# RASAL1 RAS protein activator like 1, Bos taurus [A0A3Q1N802]

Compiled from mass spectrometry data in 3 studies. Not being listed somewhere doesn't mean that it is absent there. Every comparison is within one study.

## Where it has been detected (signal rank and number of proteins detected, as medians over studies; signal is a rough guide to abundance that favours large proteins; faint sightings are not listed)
- MDBK cells | #1500 of 3100 (1 study)
- MDBK cells (Bos taurus with Caprine alphaherpesvirus 1) | #1600 of 3100 (1 study)
- submandibular gland | #1700 of 3100 (1 study)
- arcuate nucleus | #2500 of 4300 (1 study)